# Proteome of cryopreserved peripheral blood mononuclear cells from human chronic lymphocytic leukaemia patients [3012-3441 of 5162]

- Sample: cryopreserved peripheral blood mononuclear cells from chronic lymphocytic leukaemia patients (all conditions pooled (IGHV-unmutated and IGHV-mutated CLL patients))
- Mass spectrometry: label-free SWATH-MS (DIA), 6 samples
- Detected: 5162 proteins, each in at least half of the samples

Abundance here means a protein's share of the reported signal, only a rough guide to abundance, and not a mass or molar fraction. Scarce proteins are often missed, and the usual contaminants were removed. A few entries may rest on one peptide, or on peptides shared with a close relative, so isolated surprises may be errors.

ITGAX [P20702]: 38 ppm; MMTAG2 [Q9BU76]: 38 ppm; PIGT [Q969N2]: 38 ppm; NME3 [Q13232]: 38 ppm; SLC25A4 [P12235]: 38 ppm; YTHDC2 [Q9H6S0]: 38 ppm; RCL1 [Q9Y2P8]: 38 ppm; CNOT7 [Q9UIV1]: 38 ppm; RABL6 [Q3YEC7]: 37 ppm; CARM1 [Q86X55]: 37 ppm; COA6 [Q5JTJ3]: 37 ppm; SEC11A [P67812]: 37 ppm; TANK [Q92844]: 37 ppm; GGPS1 [O95749]: 37 ppm; CYB5R2 [Q6BCY4]: 37 ppm; CAMK2G [Q13555]: 37 ppm; CPSF4 [O95639]: 37 ppm; GBP5 [Q96PP8]: 37 ppm; H1-10 [Q92522]: 37 ppm; QTRT2 [Q9H974]: 37 ppm; TAMM41 [Q96BW9]: 37 ppm; NUDT1 [P36639]: 37 ppm; RAP2B [P61225]: 37 ppm; THEM6 [Q8WUY1]: 37 ppm; METTL1 [Q9UBP6]: 37 ppm; PNPLA8 [Q9NP80]: 37 ppm; ZGPAT [Q8N5A5]: 37 ppm.
MGAT1 [P26572]: 37 ppm; ZMYM3 [Q14202]: 37 ppm; CLCN7 [P51798]: 37 ppm; EIF4ENIF1 [Q9NRA8]: 37 ppm; GIGYF2 [Q6Y7W6]: 37 ppm; PPP3R1 [P63098]: 37 ppm; TAP2 [Q03519]: 37 ppm; ABI3 [Q9P2A4]: 37 ppm; SURF4 [O15260]: 36 ppm; HPS6 [Q86YV9]: 36 ppm; EFR3A [Q14156]: 36 ppm; TMEM205 [Q6UW68]: 36 ppm; GTPBP6 [O43824]: 36 ppm; AHSG [P02765]: 36 ppm; RPP14 [O95059]: 36 ppm; PRCC [Q92733]: 36 ppm; RAB24 [Q969Q5]: 36 ppm; CDK2 [P24941]: 36 ppm; EEF1A2 [Q05639]: 36 ppm; PXK [Q7Z7A4]: 36 ppm; LMF2 [Q9BU23]: 36 ppm; FCGRT [P55899]: 36 ppm; MRPS25 [P82663]: 36 ppm; ETFDH [Q16134]: 36 ppm; TFCP2 [Q12800]: 36 ppm; FBH1 [Q8NFZ0]: 36 ppm; SNX20 [Q7Z614]: 36 ppm.
PHIP [Q8WWQ0]: 36 ppm; DIMT1 [Q9UNQ2]: 36 ppm; INO80E [Q8NBZ0]: 36 ppm; SYF2 [O95926]: 36 ppm; CBLB [Q13191]: 36 ppm; TMEM214 [Q6NUQ4]: 36 ppm; CSNK1A1 [P48729]: 36 ppm; MAP3K4 [Q9Y6R4]: 35 ppm; NCBP3 [Q53F19]: 35 ppm; SEC11C [Q9BY50]: 35 ppm; ACTR5 [Q9H9F9]: 35 ppm; PPP2R2D [Q66LE6]: 35 ppm; PLBD2 [Q8NHP8]: 35 ppm; NME6 [O75414]: 35 ppm; MED20 [Q9H944]: 35 ppm; CHD3 [Q12873]: 35 ppm; CHD1L [Q86WJ1]: 35 ppm; VTI1B [Q9UEU0]: 35 ppm; AARSD1 [Q9BTE6]: 35 ppm; TBP [P20226]: 35 ppm; NDUFS5 [O43920]: 35 ppm; GPALPP1 [Q8IXQ4]: 35 ppm; CLASP2 [O75122]: 35 ppm; SCAMP2 [O15127]: 35 ppm; DGKZ [Q13574]: 35 ppm; BNIP1 [Q12981]: 35 ppm; IDI1 [Q13907]: 35 ppm.
AP5Z1 [O43299]: 35 ppm; TFB1M [Q8WVM0]: 35 ppm; MAX [P61244]: 35 ppm; GPKOW [Q92917]: 35 ppm; MRPS7 [Q9Y2R9]: 35 ppm; ARFGEF1 [Q9Y6D6]: 35 ppm; NT5DC3 [Q86UY8]: 35 ppm; MROH1 [Q8NDA8]: 35 ppm; PFN2 [P35080]: 35 ppm; HOOK3 [Q86VS8]: 35 ppm; POLR2F [P61218]: 35 ppm; NIP7 [Q9Y221]: 35 ppm; TRAPPC1 [Q9Y5R8]: 35 ppm; SRGAP2 [O75044]: 34 ppm; BTF3 [P20290]: 34 ppm; APOBR [Q0VD83]: 34 ppm; TBCC [Q15814]: 34 ppm; STUB1 [Q9UNE7]: 34 ppm; RPL21 [P46778]: 34 ppm; ASPSCR1 [Q9BZE9]: 34 ppm; STAM2 [O75886]: 34 ppm; OARD1 [Q9Y530]: 34 ppm; MPHOSPH10 [O00566]: 34 ppm; MIF [P14174]: 34 ppm; PSMB10 [P40306]: 34 ppm; SPICE1 [Q8N0Z3]: 34 ppm; BTN3A3 [O00478]: 34 ppm.
VRK3 [Q8IV63]: 34 ppm; AUP1 [Q9Y679]: 34 ppm; MT-ND4 [P03905]: 34 ppm; MED17 [Q9NVC6]: 34 ppm; BROX [Q5VW32]: 34 ppm; NCK1 [P16333]: 34 ppm; PATL1 [Q86TB9]: 34 ppm; MCAT [Q8IVS2]: 34 ppm; EIF2B3 [Q9NR50]: 34 ppm; GOLPH3 [Q9H4A6]: 34 ppm; STX12 [Q86Y82]: 34 ppm; SPR [P35270]: 34 ppm; DERL1 [Q9BUN8]: 34 ppm; TRAPPC8 [Q9Y2L5]: 34 ppm; RAPGEF1 [Q13905]: 33 ppm; USP34 [Q70CQ2]: 33 ppm; COMMD10 [Q9Y6G5]: 33 ppm; NKTR [P30414]: 33 ppm; TADA1 [Q96BN2]: 33 ppm; RBM15B [Q8NDT2]: 33 ppm; PIP4P1 [Q86T03]: 33 ppm; RANBP9 [Q96S59]: 33 ppm; LIMD1 [Q9UGP4]: 33 ppm; GLTP [Q9NZD2]: 33 ppm; FCSK [Q8N0W3]: 33 ppm; DHX29 [Q7Z478]: 33 ppm; ATP11B [Q9Y2G3]: 33 ppm.
SBDS [Q9Y3A5]: 33 ppm; TXNL4A [P83876]: 33 ppm; EHHADH [Q08426]: 33 ppm; SLC25A36 [Q96CQ1]: 33 ppm; TPRG1L [Q5T0D9]: 33 ppm; HPS5 [Q9UPZ3]: 33 ppm; FCHSD1 [Q86WN1]: 33 ppm; ARSA [P15289]: 33 ppm; ICAM1 [P05362]: 33 ppm; WBP2 [Q969T9]: 33 ppm; CNOT11 [Q9UKZ1]: 33 ppm; RPL26 [P61254]: 33 ppm; FBXO7 [Q9Y3I1]: 33 ppm; LONP2 [Q86WA8]: 33 ppm; RING1 [Q06587]: 33 ppm; TBX21 [Q9UL17]: 33 ppm; TLE5 [Q08117]: 33 ppm; KBTBD8 [Q8NFY9]: 33 ppm; BRD2 [P25440]: 33 ppm; SMAD2 [Q15796]: 33 ppm; VPS26B [Q4G0F5]: 33 ppm; CYBB [P04839]: 33 ppm; MIX23 [Q4VC31]: 33 ppm; OSBPL10 [Q9BXB5]: 32 ppm; VAMP2 [P63027]: 32 ppm; ERGIC3 [Q9Y282]: 32 ppm; WDR37 [Q9Y2I8]: 32 ppm.
NSMCE3 [Q96MG7]: 32 ppm; KMT2B [Q9UMN6]: 32 ppm; TIA1 [P31483]: 32 ppm; APOD [P05090]: 32 ppm; GNAO1 [P09471]: 32 ppm; CD36 [P16671]: 32 ppm; THOC3 [Q96J01]: 32 ppm; RFC1 [P35251]: 32 ppm; COX17 [Q14061]: 32 ppm; NR2C2AP [Q86WQ0]: 32 ppm; TUT4 [Q5TAX3]: 32 ppm; YKT6 [O15498]: 32 ppm; EHMT1 [Q9H9B1]: 32 ppm; ZC3H7A [Q8IWR0]: 32 ppm; CHEK2 [O96017]: 32 ppm; RNPC3 [Q96LT9]: 32 ppm; MRPL23 [Q16540]: 32 ppm; PPT1 [P50897]: 32 ppm; PPP2R5C [Q13362]: 32 ppm; TMEM11 [P17152]: 32 ppm; ETS1 [P14921]: 32 ppm; HSD17B7 [P56937]: 32 ppm; DENND4B [O75064]: 32 ppm; GMEB2 [Q9UKD1]: 32 ppm; STARD7 [Q9NQZ5]: 32 ppm; ATPAF1 [Q5TC12]: 32 ppm; NAA25 [Q14CX7]: 32 ppm.
ARID5B [Q14865]: 32 ppm; MICAL3 [Q7RTP6]: 32 ppm; GTF3C5 [Q9Y5Q8]: 31 ppm; TBC1D15 [Q8TC07]: 31 ppm; KRAS [P01116]: 31 ppm; COG3 [Q96JB2]: 31 ppm; TTC4 [O95801]: 31 ppm; PLGRKT [Q9HBL7]: 31 ppm; DPH5 [Q9H2P9]: 31 ppm; RPL24 [P83731]: 31 ppm; TBCK [Q8TEA7]: 31 ppm; DPF2 [Q92785]: 31 ppm; BPTF [Q12830]: 31 ppm; VAPB [O95292]: 31 ppm; GTPBP10 [A4D1E9]: 31 ppm; NMT1 [P30419]: 31 ppm; NUDCD3 [Q8IVD9]: 31 ppm; EBP [Q15125]: 31 ppm; TAPBPL [Q9BX59]: 31 ppm; SUDS3 [Q9H7L9]: 31 ppm; GAR1 [Q9NY12]: 31 ppm; DNAJC19 [Q96DA6]: 31 ppm; PWP1 [Q13610]: 31 ppm; REXO2 [Q9Y3B8]: 31 ppm; SMG9 [Q9H0W8]: 31 ppm; RAB9A [P51151]: 31 ppm; TM9SF2 [Q99805]: 31 ppm.
RABIF [P47224]: 31 ppm; TXNDC9 [O14530]: 31 ppm; GIMAP1 [Q8WWP7]: 31 ppm; STK11IP [Q8N1F8]: 31 ppm; PIP4K2A [P48426]: 31 ppm; ARFGAP3 [Q9NP61]: 31 ppm; ATP2B4 [P23634]: 31 ppm; OR1M1 [Q8NGA1]: 31 ppm; ITPR3 [Q14573]: 31 ppm; ARMC1 [Q9NVT9]: 31 ppm; SNF8 [Q96H20]: 31 ppm; AUH [Q13825]: 31 ppm; UBQLN4 [Q9NRR5]: 31 ppm; FN3KRP [Q9HA64]: 31 ppm; MLH1 [P40692]: 31 ppm; BCKDK [O14874]: 31 ppm; KMT2A [Q03164]: 31 ppm; PURB [Q96QR8]: 31 ppm; CAPN7 [Q9Y6W3]: 31 ppm; LIPT1 [Q9Y234]: 31 ppm; GABARAPL2 [P60520]: 31 ppm; LEO1 [Q8WVC0]: 31 ppm; TPM3 [P06753]: 31 ppm; TSEN34 [Q9BSV6]: 31 ppm; NUBPL [Q8TB37]: 31 ppm; ARL3 [P36405]: 31 ppm; TPK1 [Q9H3S4]: 31 ppm.
MED4 [Q9NPJ6]: 30 ppm; RFT1 [Q96AA3]: 30 ppm; MAP3K1 [Q13233]: 30 ppm; SMYD5 [Q6GMV2]: 30 ppm; ZFPM1 [Q8IX07]: 30 ppm; SERPINH1 [P50454]: 30 ppm; NFYA [P23511]: 30 ppm; LARP4B [Q92615]: 30 ppm; MAP2K6 [P52564]: 30 ppm; PPME1 [Q9Y570]: 30 ppm; TOR1AIP2 [Q8NFQ8]: 30 ppm; LRP1 [Q07954]: 30 ppm; RPAP1 [Q9BWH6]: 30 ppm; CIZ1 [Q9ULV3]: 30 ppm; PPID [Q08752]: 30 ppm; NUDT18 [Q6ZVK8]: 30 ppm; STAM [Q92783]: 30 ppm; ERCC5 [P28715]: 30 ppm; NAGLU [P54802]: 30 ppm; AFTPH [Q6ULP2]: 30 ppm; FGFR1OP2 [Q9NVK5]: 30 ppm; INF2 [Q27J81]: 30 ppm; AKAP8 [O43823]: 30 ppm; DIABLO [Q9NR28]: 30 ppm; BRAT1 [Q6PJG6]: 30 ppm; GOSR1 [O95249]: 30 ppm; UBA7 [P41226]: 30 ppm.
TLK2 [Q86UE8]: 30 ppm; GNL3 [Q9BVP2]: 29 ppm; CLYBL [Q8N0X4]: 29 ppm; PPIF [P30405]: 29 ppm; CDC16 [Q13042]: 29 ppm; PFDN5 [Q99471]: 29 ppm; DENND2D [Q9H6A0]: 29 ppm; DTNBP1 [Q96EV8]: 29 ppm; HIRIP3 [Q9BW71]: 29 ppm; SCYL2 [Q6P3W7]: 29 ppm; PEX11B [O96011]: 29 ppm; SQSTM1 [Q13501]: 29 ppm; GALNS [P34059]: 29 ppm; GTPBP4 [Q9BZE4]: 29 ppm; FAM50A [Q14320]: 29 ppm; VPS18 [Q9P253]: 29 ppm; PPP2R5A [Q15172]: 29 ppm; RAB39B [Q96DA2]: 29 ppm; RPL34 [P49207]: 29 ppm; FRG1 [Q14331]: 29 ppm; PRNP [P04156]: 29 ppm; DDX28 [Q9NUL7]: 29 ppm; EMC2 [Q15006]: 29 ppm; IMPDH1 [P20839]: 29 ppm; RAB5A [P20339]: 29 ppm; AP3M1 [Q9Y2T2]: 29 ppm; ZBTB20 [Q9HC78]: 28 ppm.
KDM3A [Q9Y4C1]: 28 ppm; VTN [P04004]: 28 ppm; TSC22D4 [Q9Y3Q8]: 28 ppm; SP4 [Q02446]: 28 ppm; ZNF706 [Q9Y5V0]: 28 ppm; BZW2 [Q9Y6E2]: 28 ppm; ACTR8 [Q9H981]: 28 ppm; PIAS1 [O75925]: 28 ppm; DBN1 [Q16643]: 28 ppm; MYCBP [Q99417]: 28 ppm; EGLN1 [Q9GZT9]: 28 ppm; ACTR1B [P42025]: 28 ppm; DSTN [P60981]: 28 ppm; NME2 [P22392]: 28 ppm; BCOR [Q6W2J9]: 28 ppm; SPI1 [P17947]: 28 ppm; RUBCN [Q92622]: 28 ppm; CA2 [P00918]: 28 ppm; ATP8A1 [Q9Y2Q0]: 28 ppm; TRMT2B [Q96GJ1]: 28 ppm; EDC3 [Q96F86]: 28 ppm; DRAM2 [Q6UX65]: 28 ppm; EMSY [Q7Z589]: 28 ppm; PHKB [Q93100]: 28 ppm; AARS2 [Q5JTZ9]: 28 ppm; ANAPC1 [Q9H1A4]: 28 ppm; GANC [Q8TET4]: 28 ppm.
COG4 [Q9H9E3]: 28 ppm; EHD3 [Q9NZN3]: 28 ppm; IGLC3 [P0CG06]: 28 ppm; GTPBP3 [Q969Y2]: 28 ppm; FBXL18 [Q96ME1]: 28 ppm; PPP1CB [P62140]: 28 ppm; TOE1 [Q96GM8]: 28 ppm; INTS6 [Q9UL03]: 28 ppm; HACL1 [Q9UJ83]: 28 ppm; QSOX2 [Q6ZRP7]: 28 ppm; B2M [P61769]: 28 ppm; RAP1A [P62834]: 28 ppm; INTS9 [Q9NV88]: 28 ppm; ARFGEF2 [Q9Y6D5]: 28 ppm; CYTH1 [Q15438]: 28 ppm; SLC30A7 [Q8NEW0]: 28 ppm; ASH2L [Q9UBL3]: 28 ppm; FARP2 [O94887]: 27 ppm; ANGEL2 [Q5VTE6]: 27 ppm; SLAIN2 [Q9P270]: 27 ppm; USP3 [Q9Y6I4]: 27 ppm; PDE6D [O43924]: 27 ppm; MAPKAPK2 [P49137]: 27 ppm; BAZ2A [Q9UIF9]: 27 ppm; POU2F1 [P14859]: 27 ppm; ATG5 [Q9H1Y0]: 27 ppm; SHPK [Q9UHJ6]: 27 ppm.
TBC1D7 [Q9P0N9]: 27 ppm; SHOC2 [Q9UQ13]: 27 ppm; RAB27A [P51159]: 27 ppm; CHID1 [Q9BWS9]: 27 ppm; FBXO4 [Q9UKT5]: 27 ppm; SEC24A [O95486]: 27 ppm; C5orf22 [Q49AR2]: 27 ppm; LSR [Q86X29]: 27 ppm; SDR39U1 [Q9NRG7]: 27 ppm; SGTA [O43765]: 27 ppm; HPF1 [Q9NWY4]: 27 ppm; MGA [Q8IWI9]: 27 ppm; BUD31 [P41223]: 27 ppm; CLCC1 [Q96S66]: 27 ppm; RNASEH2A [O75792]: 27 ppm; NUDT4 [Q9NZJ9]: 27 ppm; FAM114A2 [Q9NRY5]: 27 ppm; DENND11 [A4D1U4]: 27 ppm; SLC25A46 [Q96AG3]: 27 ppm; TFG [Q92734]: 27 ppm; WDR48 [Q8TAF3]: 27 ppm; RTN4IP1 [Q8WWV3]: 27 ppm; HYI [Q5T013]: 27 ppm; EPHX2 [P34913]: 27 ppm; BCL10 [O95999]: 27 ppm; MCRIP1 [C9JLW8]: 27 ppm; WDR43 [Q15061]: 27 ppm.
UQCC1 [Q9NVA1]: 27 ppm; RNF114 [Q9Y508]: 27 ppm; CNOT10 [Q9H9A5]: 27 ppm; RHOF [Q9HBH0]: 27 ppm; MTPAP [Q9NVV4]: 27 ppm; ITGB7 [P26010]: 27 ppm; MSL1 [Q68DK7]: 27 ppm; CD14 [P08571]: 27 ppm; TAF5 [Q15542]: 27 ppm; TRAF6 [Q9Y4K3]: 27 ppm; FECH [P22830]: 27 ppm; COG6 [Q9Y2V7]: 26 ppm; SNAP29 [O95721]: 26 ppm; TIMM17B [O60830]: 26 ppm; L3MBTL3 [Q96JM7]: 26 ppm; CLN5 [O75503]: 26 ppm; PITPNA [Q00169]: 26 ppm; TRIM26 [Q12899]: 26 ppm; IPO8 [O15397]: 26 ppm; PARS2 [Q7L3T8]: 26 ppm; USF2 [Q15853]: 26 ppm; MTPN [P58546]: 26 ppm; POLR2I [P36954]: 26 ppm; NKRF [O15226]: 26 ppm; C19orf25 [Q9UFG5]: 26 ppm; GPX7 [Q96SL4]: 26 ppm; TRMT1 [Q9NXH9]: 26 ppm.
RPL38 [P63173]: 26 ppm; FUS [P35637]: 26 ppm; ENDOD1 [O94919]: 26 ppm; PHF5A [Q7RTV0]: 26 ppm; RPL32 [P62910]: 26 ppm; CNST [Q6PJW8]: 26 ppm; DENND4A [Q7Z401]: 26 ppm; ERCC1 [P07992]: 26 ppm; NENF [Q9UMX5]: 26 ppm; LAMP1 [P11279]: 26 ppm; CERT1 [Q9Y5P4]: 26 ppm; ACOX1 [Q15067]: 26 ppm; AFG2A [Q8NB90]: 26 ppm; RPL28 [P46779]: 26 ppm; WAC [Q9BTA9]: 26 ppm; H2AC18 [Q6FI13]: 26 ppm; EARS2 [Q5JPH6]: 26 ppm; HCFC2 [Q9Y5Z7]: 26 ppm; VPS8 [Q8N3P4]: 26 ppm; NTMT1 [Q9BV86]: 26 ppm; DPYD [Q12882]: 26 ppm; UTRN [P46939]: 26 ppm; SNRPC [P09234]: 25 ppm; METTL13 [Q8N6R0]: 25 ppm; PSEN1 [P49768]: 25 ppm.